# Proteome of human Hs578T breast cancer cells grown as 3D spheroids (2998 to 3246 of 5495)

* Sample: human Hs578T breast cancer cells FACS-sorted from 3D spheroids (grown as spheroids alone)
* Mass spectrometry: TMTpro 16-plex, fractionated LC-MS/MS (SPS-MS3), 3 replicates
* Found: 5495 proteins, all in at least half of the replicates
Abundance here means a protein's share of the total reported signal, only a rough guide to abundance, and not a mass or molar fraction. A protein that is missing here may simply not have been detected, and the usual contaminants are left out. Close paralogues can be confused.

ANKRD50 (Ankyrin repeat domain-containing protein 50): 44 ppm; COG3 (Conserved oligomeric Golgi complex subunit 3): 44 ppm; TMEM106B (Transmembrane protein 106B): 44 ppm, detected in 2 of 3; RPL7L1 (Ribosomal protein uL30-like): 44 ppm; YTHDF1 (YTH domain-containing family protein 1): 44 ppm; QSOX1 (Sulfhydryl oxidase 1): 44 ppm; YME1L1 (ATP-dependent zinc metalloprotease YME1L1): 44 ppm; CNOT10 (CCR4-NOT transcription complex subunit 10): 44 ppm, detected in 2 of 3; MARK2 (Serine/threonine-protein kinase MARK2): 44 ppm; RFC1 (Replication factor C subunit 1): 44 ppm; HDDC2 (5'-deoxynucleotidase HDDC2): 44 ppm; KIFAP3 (Kinesin-associated protein 3): 44 ppm, detected in 2 of 3; DAP3 (Small ribosomal subunit protein mS29): 44 ppm; ZNF217 (Zinc finger protein 217): 44 ppm; ITPA (Inosine triphosphate pyrophosphatase): 44 ppm; ERH (Enhancer of rudimentary homolog): 44 ppm; NABP2 (SOSS complex subunit B1): 44 ppm; PPM1H (Protein phosphatase 1H): 44 ppm, detected in 2 of 3.
TARS2 (Threonine--tRNA ligase, mitochondrial): 44 ppm; EXOSC1 (Exosome complex component CSL4): 44 ppm; ARFIP2 (Arfaptin-2): 44 ppm; PHKB (Phosphorylase b kinase regulatory subunit beta): 43 ppm; GABPA (GA-binding protein alpha chain): 43 ppm; SDSL (Serine dehydratase-like): 43 ppm; LUC7L (Putative RNA-binding protein Luc7-like 1): 43 ppm; MRPS18B (Small ribosomal subunit protein mS40): 43 ppm; RABAC1 (Prenylated Rab acceptor protein 1): 43 ppm; PRAG1 (Inactive tyrosine-protein kinase PRAG1): 43 ppm, detected in 2 of 3; SKIC3 (Superkiller complex protein 3): 43 ppm; PURA (Transcriptional activator protein Pur-alpha): 43 ppm; TJAP1 (Tight junction-associated protein 1): 43 ppm; PRPS1 (Ribose-phosphate pyrophosphokinase 1): 43 ppm; BUD23 (18S rRNA (guanine-N(7))-methyltransferase): 43 ppm; TBX2 (T-box transcription factor TBX2): 43 ppm, detected in 2 of 3; RPP38 (Ribonuclease P protein subunit p38): 43 ppm, detected in 2 of 3; UCKL1 (Uridine-cytidine kinase-like 1): 43 ppm.
ARMH3 (Armadillo-like helical domain-containing protein 3): 43 ppm; VPS8 (Vacuolar protein sorting-associated protein 8 homolog): 43 ppm, detected in 2 of 3; PKP2 (Plakophilin-2): 43 ppm; ANK1 (Ankyrin-1): 43 ppm; FBXO7 (F-box only protein 7): 43 ppm; LMAN2 (Vesicular integral-membrane protein VIP36): 43 ppm; ARB2A (Cotranscriptional regulator ARB2A): 43 ppm; PDCL (Phosducin-like protein): 43 ppm; CHUK (Inhibitor of nuclear factor kappa-B kinase subunit alpha): 43 ppm; ABT1 (Activator of basal transcription 1): 43 ppm; KIF2A (Kinesin-like protein KIF2A): 43 ppm; PHYH (Phytanoyl-CoA dioxygenase, peroxisomal): 43 ppm; PHF10 (PHD finger protein 10): 43 ppm; CYLD (Ubiquitin carboxyl-terminal hydrolase CYLD): 43 ppm, detected in 2 of 3; MRPS30 (Large ribosomal subunit protein mL65): 43 ppm, detected in 2 of 3; PTP4A1 (Protein tyrosine phosphatase type IVA 1): 43 ppm; RRM2B (Ribonucleoside-diphosphate reductase subunit M2 B): 43 ppm; RABEP2 (Rab GTPase-binding effector protein 2): 43 ppm, detected in 2 of 3.
UBE2V2 (Ubiquitin-conjugating enzyme E2 variant 2): 42 ppm; PI4KA (Phosphatidylinositol 4-kinase alpha): 42 ppm, detected in 2 of 3; NSD2 (Histone-lysine N-methyltransferase NSD2): 42 ppm; KDM2A (Lysine-specific demethylase 2A): 42 ppm; XPO4 (Exportin-4): 42 ppm; WASHC2C (WASH complex subunit 2C): 42 ppm; JOSD2 (Josephin-2): 42 ppm, detected in 2 of 3; CLK3 (Dual specificity protein kinase CLK3): 42 ppm, detected in 2 of 3; TUBA4A (Tubulin alpha-4A chain): 42 ppm; KTI12 (Protein KTI12 homolog): 42 ppm, detected in 2 of 3; ZNF207 (BUB3-interacting and GLEBS motif-containing protein ZNF207): 42 ppm; ATP1B1 (Sodium/potassium-transporting ATPase subunit beta-1): 42 ppm; FADD (FAS-associated death domain protein): 42 ppm; GGA3 (ADP-ribosylation factor-binding protein GGA3): 42 ppm; VAMP2 (Vesicle-associated membrane protein 2): 42 ppm; POLR2G (DNA-directed RNA polymerase II subunit RPB7): 42 ppm; CSRP2 (Cysteine and glycine-rich protein 2): 42 ppm; COL18A1 (Collagen alpha-1(XVIII) chain): 42 ppm.
ATG7 (Ubiquitin-like modifier-activating enzyme ATG7): 42 ppm; SENP3 (Sentrin-specific protease 3): 42 ppm; EEF1AKMT4-ECE2 (EEF1AKMT4-ECE2 readthrough transcript protein): 42 ppm, detected in 2 of 3; FBXO30 (F-box only protein 30): 42 ppm; SHB (SH2 domain-containing adapter protein B): 42 ppm; KDM4A (Lysine-specific demethylase 4A): 42 ppm; COG8 (Conserved oligomeric Golgi complex subunit 8): 41 ppm; RPF1 (Ribosome production factor 1): 41 ppm; CUEDC1 (CUE domain-containing protein 1): 41 ppm; OBSL1 (Obscurin-like protein 1): 41 ppm, detected in 2 of 3; MITD1 (MIT domain-containing protein 1): 41 ppm, detected in 2 of 3; KAT8 (Histone acetyltransferase KAT8): 41 ppm; CEP350 (Centrosome-associated protein 350): 41 ppm, detected in 2 of 3; PVR (Poliovirus receptor): 41 ppm, detected in 2 of 3; NOM1 (Nucleolar MIF4G domain-containing protein 1): 41 ppm, detected in 2 of 3; GPALPP1 (GPALPP motifs-containing protein 1): 41 ppm; DDX31 (ATP-dependent DNA helicase DDX31): 41 ppm; CUL7 (Cullin-7): 41 ppm.
DDAH2 (Putative hydrolase DDAH2): 41 ppm; VARS2 (Valine--tRNA ligase, mitochondrial): 41 ppm; GNL2 (Nucleolar GTP-binding protein 2): 41 ppm; ADGRL2 (Adhesion G protein-coupled receptor L2): 41 ppm, detected in 2 of 3; LGALS3BP (Galectin-3-binding protein): 41 ppm; DSCC1 (Sister chromatid cohesion protein DCC1): 41 ppm; DMAP1 (DNA methyltransferase 1-associated protein 1): 41 ppm; UQCRB (Cytochrome b-c1 complex subunit 7): 41 ppm; IRS1 (Insulin receptor substrate 1): 41 ppm; TUBA8 (Tubulin alpha-8 chain): 41 ppm, detected in 2 of 3; RAB5B (Ras-related protein Rab-5B): 41 ppm; POLB (DNA polymerase beta): 41 ppm; YTHDF2 (YTH domain-containing family protein 2): 41 ppm; NOC4L (Nucleolar complex protein 4 homolog): 41 ppm; RWDD1 (RWD domain-containing protein 1): 41 ppm; METTL2A (tRNA N(3)-cytidine methyltransferase METTL2A): 41 ppm, detected in 2 of 3; XPNPEP3 (Xaa-Pro aminopeptidase 3): 41 ppm; ZZZ3 (ZZ-type zinc finger-containing protein 3): 41 ppm, detected in 2 of 3.
NUDT18 (8-oxo-dGDP phosphatase NUDT18): 41 ppm, detected in 2 of 3; CHID1 (Chitinase domain-containing protein 1): 41 ppm; ACSS3 (Acyl-CoA synthetase short-chain family member 3, mitochondrial): 41 ppm; PEG10 (Retrotransposon-derived protein PEG10): 41 ppm; CGAS (Cyclic GMP-AMP synthase): 40 ppm; IPO13 (Importin-13): 40 ppm; MICOS13 (MICOS complex subunit MIC13): 40 ppm; ACTR8 (Actin-related protein 8): 40 ppm; NUCB2 (Nucleobindin-2): 40 ppm; PEAK1 (Inactive tyrosine-protein kinase PEAK1): 40 ppm, detected in 2 of 3; PDE6D (Retinal rod rhodopsin-sensitive cGMP 3',5'-cyclic phosphodiesterase subunit delta): 40 ppm; AIDA (Axin interactor, dorsalization-associated protein): 40 ppm; PWP1 (Periodic tryptophan protein 1 homolog): 40 ppm; WDR6 (tRNA (34-2'-O)-methyltransferase regulator WDR6): 40 ppm; PCF11 (Pre-mRNA cleavage complex 2 protein Pcf11): 40 ppm, detected in 2 of 3; DLG3 (Disks large homolog 3): 40 ppm; INHBA (Inhibin beta A chain): 40 ppm, detected in 2 of 3; AKT1S1 (Proline-rich AKT1 substrate 1): 40 ppm.
RAB23 (Ras-related protein Rab-23): 40 ppm; LIN7A (Protein lin-7 homolog A): 40 ppm, detected in 2 of 3; ECD (Protein ecdysoneless homolog): 40 ppm; UBE2Q1 (Ubiquitin-conjugating enzyme E2 Q1): 40 ppm; TUBGCP3 (Gamma-tubulin complex component 3): 40 ppm; LLPH (Protein LLP homolog): 40 ppm; FKBPL (FK506-binding protein-like): 40 ppm; ADAM10 (Disintegrin and metalloproteinase domain-containing protein 10): 40 ppm; GPATCH8 (G patch domain-containing protein 8): 40 ppm; XRCC4 (DNA repair protein XRCC4): 40 ppm; FAM83B (Protein FAM83B): 40 ppm, detected in 2 of 3; POLG (DNA polymerase subunit gamma-1): 40 ppm; CYFIP1 (Cytoplasmic FMR1-interacting protein 1): 40 ppm; TRMT1 (tRNA (guanine(26)-N(2))-dimethyltransferase): 40 ppm; TEX10 (Testis-expressed protein 10): 40 ppm; TP53RK (EKC/KEOPS complex subunit TP53RK): 40 ppm; UIMC1 (BRCA1-A complex subunit RAP80): 40 ppm, detected in 2 of 3; KEAP1 (Kelch-like ECH-associated protein 1): 40 ppm.
PYCR3 (Pyrroline-5-carboxylate reductase 3): 40 ppm; AURKB (Aurora kinase B): 40 ppm; RALGAPA1 (Ral GTPase-activating protein subunit alpha-1): 40 ppm; RRP1B (Ribosomal RNA processing protein 1 homolog B): 40 ppm; CAMK1 (Calcium/calmodulin-dependent protein kinase type 1): 40 ppm; PSME3IP1 (PSME3-interacting protein): 39 ppm; RRP12 (RRP12-like protein): 39 ppm; UNC13D (Protein unc-13 homolog D): 39 ppm; ZMYM4 (Zinc finger MYM-type protein 4): 39 ppm; CALCOCO2 (Calcium-binding and coiled-coil domain-containing protein 2): 39 ppm; TRAPPC8 (Trafficking protein particle complex subunit 8): 39 ppm; KIAA1143 (Uncharacterized protein KIAA1143): 39 ppm; RAB11FIP5 (Rab11 family-interacting protein 5): 39 ppm; IGF2BP3 (Insulin-like growth factor 2 mRNA-binding protein 3): 39 ppm; MRPL35 (Large ribosomal subunit protein bL35m): 39 ppm; IKBKB (Inhibitor of nuclear factor kappa-B kinase subunit beta): 39 ppm; CFAP20 (Cilia- and flagella-associated protein 20): 39 ppm; TM9SF2 (Transmembrane 9 superfamily member 2): 39 ppm.
PLK1 (Serine/threonine-protein kinase PLK1): 39 ppm; DSN1 (Kinetochore-associated protein DSN1 homolog): 39 ppm; CHTOP (Chromatin target of PRMT1 protein): 39 ppm; RALA (Ras-related protein Ral-A): 39 ppm; SNIP1 (Smad nuclear-interacting protein 1): 39 ppm, detected in 2 of 3; BICD1 (Protein bicaudal D homolog 1): 39 ppm, detected in 2 of 3; PFDN5 (Prefoldin subunit 5): 39 ppm; MRPS33 (Small ribosomal subunit protein mS33): 39 ppm; RGL2 (Ral guanine nucleotide dissociation stimulator-like 2): 39 ppm; HPCAL1 (Hippocalcin-like protein 1): 39 ppm; ITPK1 (Inositol-tetrakisphosphate 1-kinase): 39 ppm; B3GLCT (Beta-1,3-glucosyltransferase): 39 ppm, detected in 2 of 3; POLR2E (DNA-directed RNA polymerases I, II, and III subunit RPABC1): 38 ppm; TOPBP1 (DNA topoisomerase 2-binding protein 1): 38 ppm; PIK3R4 (Phosphoinositide 3-kinase regulatory subunit 4): 38 ppm; PSMF1 (Proteasome inhibitor PI31 subunit): 38 ppm; SRBD1 (S1 RNA-binding domain-containing protein 1): 38 ppm, detected in 2 of 3; MAP3K7 (Mitogen-activated protein kinase kinase kinase 7): 38 ppm.
C2CD5 (C2 domain-containing protein 5): 38 ppm; CDCA8 (Borealin): 38 ppm, detected in 2 of 3; SYNJ1 (Synaptojanin-1): 38 ppm; CTSL (Procathepsin L): 38 ppm; BAG1 (BAG family molecular chaperone regulator 1): 38 ppm; RAPGEF2 (Rap guanine nucleotide exchange factor 2): 38 ppm, detected in 2 of 3; TSC22D1 (TSC22 domain family protein 1): 38 ppm; EIF2B5 (Translation initiation factor eIF2B subunit epsilon): 38 ppm; MDN1 (Midasin): 38 ppm; SPIRE1 (Protein spire homolog 1): 38 ppm; NDUFAF4 (NADH dehydrogenase [ubiquinone] 1 alpha subcomplex assembly factor 4): 38 ppm; SURF2 (Surfeit locus protein 2): 38 ppm; CIAO1 (Probable cytosolic iron-sulfur protein assembly protein CIAO1): 38 ppm; MFGE8 (Lactadherin): 38 ppm; RRAS (Ras-related protein R-Ras): 38 ppm; MRPL32 (Large ribosomal subunit protein bL32m): 38 ppm, detected in 2 of 3; ORC2 (Origin recognition complex subunit 2): 38 ppm; MIF (Macrophage migration inhibitory factor): 38 ppm.
THOC3 (THO complex subunit 3): 38 ppm; MAP7D1 (MAP7 domain-containing protein 1): 38 ppm; DUS2 (tRNA-dihydrouridine(20) synthase [NAD(P)+]-like): 38 ppm; SMN1 (Survival motor neuron protein): 38 ppm; PPIL2 (RING-type E3 ubiquitin-protein ligase PPIL2): 38 ppm; PSMG3 (Proteasome assembly chaperone 3): 38 ppm; DGCR8 (Microprocessor complex subunit DGCR8): 38 ppm, detected in 2 of 3; NDUFA2 (NADH dehydrogenase [ubiquinone] 1 alpha subcomplex subunit 2): 37 ppm; LOX (Protein-lysine 6-oxidase): 37 ppm; CDK13 (Cyclin-dependent kinase 13): 37 ppm, detected in 2 of 3; SGSH (N-sulphoglucosamine sulphohydrolase): 37 ppm; E9PSI1 (Transmembrane 9 superfamily member): 37 ppm; LSM3 (U6 snRNA-associated Sm-like protein LSm3): 37 ppm; PARVB (Beta-parvin): 37 ppm, detected in 2 of 3; MAP2K1 (Dual specificity mitogen-activated protein kinase kinase 1): 37 ppm; ZMYM2 (Zinc finger MYM-type protein 2): 37 ppm; CENPU (Centromere protein U): 37 ppm, detected in 2 of 3; TNK1 (Non-receptor tyrosine-protein kinase TNK1): 37 ppm, detected in 2 of 3.
TMEM165 (Putative divalent cation/proton antiporter TMEM165): 37 ppm; RPL22L1 (Ribosomal protein eL22-like): 37 ppm, detected in 2 of 3; ARIH1 (E3 ubiquitin-protein ligase ARIH1): 37 ppm; MUC5B (Mucin-5B): 37 ppm; SLC35B2 (Adenosine 3'-phospho 5'-phosphosulfate transporter 1): 37 ppm; BCAT1 (Branched-chain-amino-acid aminotransferase, cytosolic): 37 ppm; ELP2 (Elongator complex protein 2): 37 ppm; NUCB1 (Nucleobindin-1): 37 ppm; PLEKHM2 (Pleckstrin homology domain-containing family M member 2): 37 ppm; ANAPC5 (Anaphase-promoting complex subunit 5): 37 ppm; FRA10AC1 (Protein FRA10AC1): 37 ppm; PRIM1 (DNA primase small subunit): 37 ppm; FN3K (Fructosamine-3-kinase): 37 ppm; TLE3 (Transducin-like enhancer protein 3): 37 ppm, detected in 2 of 3; VPS16 (Vacuolar protein sorting-associated protein 16 homolog): 37 ppm; HAX1 (HCLS1-associated protein X-1): 37 ppm; B3GALT6 (Beta-1,3-galactosyltransferase 6): 37 ppm; GLT8D1 (Glycosyltransferase 8 domain-containing protein 1): 37 ppm.
ATPAF1 (ATP synthase mitochondrial F1 complex assembly factor 1): 37 ppm; GPSM1 (G-protein-signaling modulator 1): 37 ppm; LAMTOR1 (Ragulator complex protein LAMTOR1): 37 ppm; RTN4 (Reticulon-4): 37 ppm; UBE2R2 (Ubiquitin-conjugating enzyme E2 R2): 37 ppm; CMSS1 (Protein CMSS1): 37 ppm; CAVIN2 (Caveolae-associated protein 2): 37 ppm; LYPLA1 (Acyl-protein thioesterase 1): 37 ppm; UXS1 (UDP-glucuronic acid decarboxylase 1): 37 ppm; MLF2 (Myeloid leukemia factor 2): 37 ppm; ANKRD17 (Ankyrin repeat domain-containing protein 17): 37 ppm; INTS1 (Integrator complex subunit 1): 37 ppm; FARP1 (FERM, ARHGEF and pleckstrin domain-containing protein 1): 37 ppm; NAPB (Beta-soluble NSF attachment protein): 37 ppm, detected in 2 of 3; RIPK1 (Receptor-interacting serine/threonine-protein kinase 1): 37 ppm.